# Centromere protein V (CENPV) in Sus scrofa [A0A5G2R844]

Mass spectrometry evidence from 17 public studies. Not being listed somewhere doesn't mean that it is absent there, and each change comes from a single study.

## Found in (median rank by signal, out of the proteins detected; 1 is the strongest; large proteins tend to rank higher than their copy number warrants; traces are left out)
- pancreas  #760 of 6500 (2 studies, 650 to 870)
- granulosa cells  #930 of 3700 (2 studies, 700 to 1200)
- duodenum  #1100 of 3500 (1 study)
- sperm  #800 of 1800 (1 study)
- jejunum  #1300 of 3500 (1 study)
- proximal colon  #1400 of 3500 (1 study)
- kidney  #1500 of 3300 (1 study)
- liver  #2100 of 5600 (1 study)
- lung  #1500 of 2800 (2 studies, 220 to 2700)
- lung  #2300 of 6100 (1 study)
- cecum  #1900 of 3500 (1 study)
- airway leukocytes  #1700 of 2400 (1 study)
- skeletal muscle  #2100 of 3000 (1 study)
- anterior pituitary cells  #3200 of 6400 (1 study)
- heart left ventricle  #2500 of 3500 (1 study)
- pituitary gland  #3700 of 6400 (1 study)
- pancreatic ductal organoids  #5100 of 8300 (1 study)